ftsY, Signal recognition particle receptor FtsY in Bacteroides thetaiotaomicron [Q8A9A1]

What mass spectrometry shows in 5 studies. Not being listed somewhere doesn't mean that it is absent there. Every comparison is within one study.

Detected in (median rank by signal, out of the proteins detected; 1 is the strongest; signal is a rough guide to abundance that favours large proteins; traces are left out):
• cultured cells  rank 590 of 1900 (4 studies, 520 to 750)
• cultured cells (Bacteroides thetaiotaomicron with Agathobacter rectalis)  rank 770 of 2000 (1 study)

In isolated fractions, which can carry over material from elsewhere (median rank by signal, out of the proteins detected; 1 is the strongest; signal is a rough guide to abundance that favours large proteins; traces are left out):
• cultured cells, membranes  rank 550 of 3200 (1 study)